Adenylate kinase isoenzyme 6 (AK6) in Homo sapiens (entries 1 to 236 of 472)

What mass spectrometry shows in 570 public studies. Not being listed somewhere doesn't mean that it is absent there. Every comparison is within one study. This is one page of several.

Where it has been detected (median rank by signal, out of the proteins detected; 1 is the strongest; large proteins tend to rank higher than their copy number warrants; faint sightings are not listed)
* MDA-MB-415 cells: rank 410 of 4000 (1 study)
* Flp-In 293 cells: rank 770 of 7700 (1 study)
* HEK293 Flp-In cells: rank 1100 of 8400 (1 study)
* lymphoma cell lines: rank 1300 of 9100 (1 study)
* HCC1937 cells: rank 860 of 4100 (1 study)
* SK-MEL-2 cells: rank 1200 of 6600 (1 study)
* melanoma cells: rank 1300 of 7400 (1 study)
* BeWo b30 cells: rank 1000 of 4000 (1 study)
* iPSC-derived macrophages: rank 1600 of 9100 (1 study)
* H1299 cells: rank 1400 of 7300 (3 studies, 920 to 2600)
* Panc-1 cells: rank 1400 of 6200 (6 studies, 940 to 3000)
* A2780 cells: rank 1600 of 7300 (3 studies, 1500 to 2500)
* HMy2.C1R cells: rank 1700 of 7700 (1 study)
* BT-20 cells: rank 1200 of 4000 (1 study)
* SK-MEL-239 cells: rank 1400 of 4700 (1 study)
* MRC-5 cells: rank 1200 of 3500 (1 study)
* HCT-15 cells: rank 1500 of 5900 (2 studies, 1500 to 1600)
* LNCaP cells: rank 1600 of 6300 (5 studies, 1500 to 3700)
* PANC-1 and stellate cell co-culture: rank 980 of 2200 (1 study)
* SW620 cells: rank 1800 of 6800 (3 studies, 1500 to 3200)
* ES-2 cells: rank 1500 of 4800 (1 study)
* K562 cells: rank 1700 of 5900 (22 studies, middle half 1400 to 2000)
* KM12SM cells: rank 1800 of 6700 (1 study)
* SK-N-BE(2)-C cells: rank 1500 of 4700 (1 study)
* LPS141 cells: rank 1800 of 6600 (1 study)
* UT-7 cells: rank 1700 of 5900 (1 study)
* Hs 578T cells: rank 1700 of 5500 (1 study)
* LUHMES cells: rank 1600 of 4700 (2 studies, 1300 to 1800)
* H441 cells: rank 2000 of 7700 (2 studies, 1700 to 2300)
* HAP1 cells: rank 1900 of 7000 (10 studies, middle half 1600 to 2200)
* PLB-985 cells: rank 1800 of 5900 (1 study)
* OE33 cells: rank 1800 of 5500 (1 study)
* A375R cells: rank 1800 of 5600 (1 study)
* THP-1 macrophages (Homo sapiens with Vaccinia virus): rank 2100 of 7200 (1 study)
* CaOV3 cells: rank 1800 of 5000 (1 study)
* BE(2)-C cells: rank 1800 of 5400 (2 studies, 1500 to 2200)
* GSC456 glioblastoma stem cells: rank 2100 of 7000 (1 study)
* IMR-90 cells: rank 2200 of 7500 (1 study)
* Huh7 cells (Homo sapiens with Poliovirus): rank 1100 of 1800 (1 study)
* THP-1 cells: rank 2000 of 6000 (11 studies, middle half 1200 to 2600)
* BLM cells: rank 2200 of 7700 (1 study)
* T47D cells: rank 1800 of 5200 (6 studies, 480 to 2700)
* KM12C cells: rank 2100 of 6800 (1 study)
* NCI-H660 cells: rank 2500 of 9500 (1 study)
* cultured cancer cells: rank 2400 of 8300 (1 study)
* PC-3 cells: rank 2200 of 7200 (6 studies, 2100 to 2800)
* iPSC-derived dopaminergic neurons: rank 2400 of 8800 (1 study)
* H1688 cells: rank 1200 of 2200 (1 study)
* HUVEC-CS cells: rank 2000 of 5900 (1 study)
* MDA-MB-231-LM2 cells: rank 2000 of 5600 (1 study)
* HEK293 cells: rank 2200 of 6800 (35 studies, middle half 1600 to 2900)
* A1847 cells: rank 1800 of 4400 (1 study)
* MEG-01 cells: rank 2300 of 7300 (2 studies, 1100 to 3500)
* 1321N1 cells: rank 2800 of 11000 (1 study)
* DAOY cells: rank 2100 of 5900 (2 studies, 1400 to 2700)
* H460 cells: rank 2200 of 6500 (1 study)
* iPSC-derived cardiomyocyte differentiation culture: rank 1800 of 4400 (1 study)
* MM6 cells: rank 2100 of 5900 (1 study)
* SW1463 cells: rank 2600 of 8600 (1 study)
* DLD-1 cells: rank 2700 of 8900 (3 studies, 2400 to 3100)
* hematopoietic stem cells: rank 1700 of 3500 (1 study)
* prostate cancer cells: rank 2800 of 9600 (1 study)
* UM-UC-3 cells: rank 2000 of 5200 (1 study)
* Kasumi-1 cells: rank 1900 of 4500 (3 studies, 1800 to 2200)
* A549 cells (Homo sapiens with Influenza A virus): rank 2100 of 5600 (3 studies, 1100 to 3000)
* A673 cells: rank 2300 of 6300 (1 study)
* QBI-293 cells: rank 2400 of 7000 (1 study)
* MIA PaCa-2 cells: rank 2200 of 5600 (8 studies, middle half 1400 to 3000)
* Huh7 cells (Homo sapiens with Zika virus): rank 1200 of 1800 (1 study)
* imBMEP-A cells: rank 1700 of 3500 (1 study)
* Mono-Mac-6 cells: rank 2300 of 6000 (1 study)
* jejunal enteroids: rank 2400 of 6700 (1 study)
* DU145 cells: rank 2300 of 6200 (2 studies, 1400 to 3300)
* U2OS cells: rank 2400 of 6400 (15 studies, middle half 1900 to 3300)
* GAMG cells: rank 2500 of 7000 (2 studies, 1800 to 3200)
* AML cells: rank 2400 of 6600 (1 study)
* OMM2.5 cells: rank 1700 of 3400 (1 study)
* HEK293T cells: rank 2300 of 5800 (33 studies, middle half 1500 to 2900)
* cholangiocytes: rank 2600 of 7500 (1 study)
* WPMY-1 cells: rank 1700 of 3100 (1 study)
* SK-MEL-147 cells: rank 2700 of 8000 (1 study)
* LX-2 cells: rank 2600 of 7300 (2 studies, 1000 to 4100)
* Jurkat cells: rank 2400 of 6500 (14 studies, middle half 1900 to 2900)
* SK-OV-3 cells: rank 2100 of 4900 (2 studies, 1900 to 2400)
* glioblastoma stem cells: rank 1800 of 3400 (1 study)
* SKM-1 cells: rank 2400 of 6000 (1 study)
* MelJuSo cells: rank 2500 of 6700 (1 study)
* BT-549 cells: rank 2400 of 5900 (4 studies, 1500 to 4600)
* U937 cells: rank 2300 of 5400 (6 studies, 1000 to 3400)
* MCF-7 cells: rank 2500 of 6500 (18 studies, middle half 2100 to 3700)
* A549-ACE2 cells: rank 2300 of 5400 (2 studies, 2000 to 2500)
* keratinocytes: rank 2200 of 4900 (1 study)
* NCI-H23 cells: rank 2300 of 5400 (2 studies, 1100 to 3400)
* HEK293A cells: rank 2100 of 4400 (1 study)
* SQ20B cells: rank 1800 of 3200 (1 study)
* U-87 MG cells: rank 2800 of 7900 (2 studies, 2600 to 3000)
* A549-ACE2 cells (Homo sapiens with Severe acute respiratory syndrome coronavirus 2): rank 2400 of 5400 (2 studies, 2000 to 2700)
* KARPAS-45 cells: rank 1900 of 3400 (1 study)
* NCI-H1975 cells: rank 2900 of 7900 (1 study)
* glioma stem cells: rank 2700 of 7000 (3 studies, 2300 to 5800)
* AC16 cells (Homo sapiens with Severe acute respiratory syndrome coronavirus 2): rank 2100 of 4400 (1 study)
* RPMI-8226 cells: rank 2600 of 6200 (2 studies, 1800 to 3400)
* SeAx cells: rank 1900 of 3500 (1 study)
* MOLM-13 cells: rank 2500 of 5800 (3 studies, 2400 to 3200)
* blastocyst: rank 2500 of 5800 (1 study)
* T cells: rank 2300 of 4800 (4 studies, 1600 to 3500)
* T-REx-293 cells: rank 2800 of 7100 (2 studies, 2700 to 2800)
* pancreas: rank 2600 of 6400 (1 study)
* SW480 cells: rank 2800 of 7400 (6 studies, 1900 to 5000)
* neural progenitor cells: rank 2800 of 7300 (3 studies, 2800 to 4200)
* trophoblast stem cells: rank 2400 of 5200 (2 studies)
* HT-1080 cells: rank 2700 of 6600 (4 studies, 2000 to 4000)
* ML-2 cells: rank 2500 of 5800 (1 study)
* MV4-11 cells: rank 2600 of 6300 (6 studies, 1500 to 3500)
* SaOS-2 cells: rank 2800 of 7000 (1 study)
* monocyte-derived macrophages: rank 2700 of 6300 (2 studies, 1700 to 3600)
* HepG2 cells: rank 2900 of 7400 (14 studies, middle half 2700 to 3300)
* H4 neuroglioma cells: rank 2000 of 3500 (1 study)
* THP-1 macrophages: rank 2500 of 5500 (6 studies, 1700 to 2900)
* VL-17A cells: rank 2600 of 6100 (1 study)
* 22Rv1 cells: rank 2500 of 5400 (4 studies, 2200 to 3100)
* SKOV3-IP1 cells: rank 2700 of 6300 (1 study)
* A549-ACE2 cells (Homo sapiens with Severe acute respiratory syndrome-related coronavirus): rank 2600 of 5700 (1 study)
* HEL cells: rank 2500 of 5500 (1 study)
* lentoid bodies: rank 3200 of 8700 (1 study)
* JHOC-5 cells: rank 2800 of 6900 (2 studies, 2200 to 3500)
* RD cells: rank 3000 of 7700 (2 studies, 2500 to 3500)
* A549 cells (Homo sapiens with Severe acute respiratory syndrome coronavirus 2): rank 2300 of 4500 (1 study)
* colon cancer cells: rank 2700 of 6100 (1 study)
* LM3 cells: rank 2500 of 5300 (1 study)
* sperm: rank 2900 of 6800 (2 studies, 2800 to 2900)
* SD-1 cells: rank 2600 of 5700 (1 study)
* iPSC-derived midbrain progenitor cells: rank 2800 of 6700 (1 study)
* SUM159PT cells: rank 2600 of 5500 (3 studies, 1300 to 3100)
* dermal fibroblasts: rank 2600 of 5400 (4 studies, 890 to 4200)
* U251 cells: rank 2900 of 6600 (2 studies, 2600 to 3100)
* AC16 cells: rank 2800 of 6500 (2 studies, 2700 to 3000)
* Caco-2 cells (Homo sapiens with Severe acute respiratory syndrome coronavirus 2): rank 2500 of 4900 (3 studies, 2400 to 4000)
* BJ-5ta cells: rank 2800 of 6400 (1 study)
* Huh7 cells: rank 3000 of 7300 (10 studies, middle half 2300 to 3600)
* HFF-1 cells: rank 2900 of 6500 (2 studies, 1900 to 3800)
* umbilical vein endothelial cells: rank 2700 of 5600 (4 studies, 1700 to 3200)
* MDA-MB-231 cells: rank 2700 of 5600 (23 studies, middle half 2100 to 3100)
* ChiPS4 cells: rank 2200 of 3900 (1 study)
* GP2d cells: rank 2800 of 6200 (1 study)
* EBC-1 cells: rank 2500 of 5000 (2 studies, 2000 to 3100)
* MDA-MB-468 cells: rank 2700 of 5600 (3 studies, 2200 to 5800)
* SK-MEL-28 cells: rank 3700 of 11000 (1 study)
* JeKo-1 cells: rank 2700 of 5500 (1 study)
* NCI-H2030 cells: rank 2700 of 5600 (2 studies, 2400 to 3000)
* HPB-ALL cells: rank 2100 of 3200 (1 study)
* neuroblastoma cells: rank 2200 of 3800 (1 study)
* PL-21 cells: rank 2700 of 5700 (1 study)
* leukemic stem/progenitor cells: rank 3200 of 7800 (1 study)
* A431 cells: rank 3200 of 8000 (2 studies, 2700 to 3800)
* EOL-1 cells: rank 2800 of 5900 (1 study)
* mobilized peripheral blood CD34+ cells: rank 3300 of 8300 (1 study)
* OVCAR-8 cells: rank 2900 of 6300 (2 studies, 2700 to 3100)
* MM.1S cells: rank 2800 of 5900 (7 studies, 1700 to 4000)
* LS174T cells: rank 2800 of 6000 (1 study)
* HL-60 cells: rank 2700 of 5500 (4 studies, 1600 to 3700)
* Caco-2 cells: rank 2600 of 4900 (4 studies, 1800 to 4100)
* pluripotent stem cells: rank 2800 of 5600 (1 study)
* lung tumor: rank 2200 of 3400 (1 study)
* HEK293T cells (Homo sapiens with Severe acute respiratory syndrome coronavirus 2): rank 2700 of 5200 (1 study)
* SK-N-BE(2) cells: rank 3000 of 6800 (2 studies, 2500 to 3500)
* WM239A cells: rank 3100 of 7200 (1 study)
* neural stem cells: rank 3400 of 8400 (2 studies, 2100 to 4700)
* LP-1 cells: rank 3400 of 8100 (1 study)
* MFM223 and MDA-MB-231 cells: rank 3100 of 6900 (1 study)
* PEER cells: rank 2200 of 3400 (1 study)
* HPNE cells: rank 2600 of 4900 (1 study)
* OVSAHO cells: rank 2600 of 5000 (1 study)
* T24 cells: rank 3300 of 7700 (2 studies, 3200 to 3500)
* RS4;11 cells: rank 2900 of 5800 (1 study)
* P12-ICHIKAWA cells: rank 2200 of 3300 (1 study)
* A375 cells: rank 3000 of 6100 (11 studies, middle half 2000 to 3600)
* Ramos cells: rank 2800 of 5500 (4 studies, 1600 to 3700)
* Ewing sarcoma cells: rank 3300 of 7300 (1 study)
* 293T cells (Homo sapiens with Severe acute respiratory syndrome coronavirus 2): rank 3300 of 7600 (1 study)
* HMC3 cells: rank 3400 of 8100 (2 studies, 1900 to 4900)
* 293T cells: rank 3300 of 7600 (1 study)
* bone marrow plasma cells: rank 2400 of 3900 (1 study)
* colon organoids: rank 3300 of 7500 (1 study)
* NIH:OVCAR-3 cells: rank 2700 of 4900 (1 study)
* A549 cells: rank 3300 of 7100 (18 studies, middle half 2700 to 3500)
* induced pluripotent stem cells: rank 3400 of 7900 (10 studies, middle half 2900 to 3600)
* gingival fibroblasts (Homo sapiens with Human alphaherpesvirus 1): rank 2800 of 5200 (1 study)
* A431/CCKBR cells: rank 2300 of 3500 (1 study)
* CD8+ CAR-T cells: rank 3100 of 6400 (1 study)
* HGEK-16 gingival keratinocytes (Homo sapiens with Aggregatibacter aphrophilus with Aggregatibacter actinomycetemcomitans): rank 2300 of 3300 (1 study)
* CHME3 cells: rank 2400 of 3800 (1 study)
* BT-474 cells: rank 3000 of 5800 (4 studies, 2300 to 3200)
* CCRF-CEM cells: rank 2400 of 3600 (1 study)
* OCI-AML2 cells: rank 2900 of 5200 (2 studies, 1800 to 4000)
* IGROV1 cells: rank 2900 of 5200 (1 study)
* articular chondrocytes: rank 3400 of 7200 (1 study)
* hTERT RPE-1 cells: rank 3500 of 7800 (2 studies, 2100 to 5000)
* HCT116 cells: rank 3100 of 6100 (20 studies, middle half 2400 to 3800)
* OPM-2 cells: rank 3600 of 8100 (1 study)
* RCC4 cells: rank 3200 of 6300 (1 study)
* LS1034 cells: rank 3600 of 7900 (1 study)
* skin organoid epidermis: rank 3400 of 7100 (1 study)
* MOLT-4 cells: rank 3000 of 5600 (2 studies, 2400 to 3600)
* brain microvascular endothelial cells: rank 2900 of 5100 (4 studies, 2400 to 3100)
* RKO cells: rank 3400 of 7000 (3 studies, 2400 to 3700)
* KGN cells: rank 2400 of 3500 (1 study)
* U1 cells (Homo sapiens with Human immunodeficiency virus 1): rank 3300 of 6400 (1 study)
* Huh7 cells (Homo sapiens with Severe acute respiratory syndrome coronavirus 2): rank 3200 of 5900 (2 studies, 2700 to 3700)
* A549 cells (Homo sapiens with Influenza B virus): rank 3000 of 5300 (1 study)
* OECM-1 cells: rank 3400 of 6700 (1 study)
* HFFF-TERT fibroblasts: rank 3400 of 6900 (2 studies, 2000 to 4800)
* KMS-34 cells: rank 2800 of 4700 (1 study)
* AsPC-1 cells: rank 3100 of 5300 (2 studies, 2200 to 3900)
* HFFF-TERT fibroblasts (Homo sapiens with Vaccinia virus): rank 3500 of 6900 (2 studies, 2100 to 4900)
* HFFF-TERT fibroblasts (Homo sapiens with human cytomegalovirus): rank 3200 of 5800 (1 study)
* fibroblasts (Homo sapiens with human cytomegalovirus): rank 3400 of 6600 (1 study)
* hepatocytes: rank 2800 of 4500 (1 study)
* NB4 cells: rank 3300 of 6000 (1 study)
* granulosa cells: rank 3200 of 5700 (1 study)
* coronary artery endothelial cells: rank 2900 of 4800 (2 studies, 2900 to 3000)
* SIG-M5 cells: rank 3300 of 5800 (1 study)
* SK-BR-3 cells: rank 3200 of 5700 (2 studies, 2900 to 3500)
* HaCaT cells: rank 3700 of 7500 (4 studies, 2500 to 4700)
* KBM-7 cells: rank 3700 of 7500 (1 study)
* AGS cells: rank 3100 of 5300 (3 studies, 2800 to 3300)
* Hep3B2.1-7 cells: rank 3500 of 6600 (1 study)
* ME-1 cells: rank 3300 of 5800 (1 study)
* tumor pericytes: rank 3200 of 5600 (1 study)
* choroid plexus organoids: rank 3500 of 6300 (1 study)
* embryoid bodies: rank 3700 of 7200 (1 study)
* KG-1 cells: rank 3400 of 6000 (1 study)
* iPSC-derived neurons: rank 3800 of 7500 (4 studies, 2500 to 5800)
* cancer cell lines: rank 3600 of 6900 (2 studies, 3500 to 3800)
* OCI-AML3 cells: rank 2900 of 4300 (3 studies, 2300 to 3300)
* SH-SY5Y cells: rank 3900 of 8000 (6 studies, 3200 to 5100)